Title: PC 16:0_18:4

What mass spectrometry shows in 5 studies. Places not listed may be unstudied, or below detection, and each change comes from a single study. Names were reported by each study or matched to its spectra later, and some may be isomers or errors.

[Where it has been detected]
- whole body (Haemonchus contortus): 1 study
- MCF-7 cells (Homo sapiens): 1 study
- A549 cells (Homo sapiens): 1 study
- white adipose tissue (Myotis lucifugus): 1 study

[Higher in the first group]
- adipose tissue of wild-caught male Mozambique tilapia from Loskop Dam; pansteatitis vs healthy, in males: 1.8x (n=9)